## pilE, Type IV pilus non-core minor pilin PilE, Pseudomonas aeruginosa

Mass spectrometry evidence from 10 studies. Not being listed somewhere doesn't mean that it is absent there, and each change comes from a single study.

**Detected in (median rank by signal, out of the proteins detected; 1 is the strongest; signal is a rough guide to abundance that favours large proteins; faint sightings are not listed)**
intracellular in epithelial cells (Pseudomonas aeruginosa with Homo sapiens) [no. 1200 of 4200 (1 study)]
cultured cells (Pseudomonas aeruginosa with Pseudomonas phage WCHPA-P1) [no. 1400 of 3400 (1 study)]
cultured cells [no. 1500 of 3100 (8 studies, middle half 1200 to 1700)]
cultured cells (Pseudomonas aeruginosa with Pseudomonas phage phiKZ) [no. 1900 of 3300 (1 study)]

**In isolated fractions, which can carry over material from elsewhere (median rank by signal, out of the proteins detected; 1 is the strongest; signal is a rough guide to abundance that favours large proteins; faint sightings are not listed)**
cultured cells, membranes [no. 470 of 3600 (1 study)]

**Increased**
Pseudomonas aeruginosa clinical isolate LESB58 grown in cation-adjusted Mueller-Hinton broth; carbenicillin (4 h) vs untreated 4 h control: 2.3x (n=4)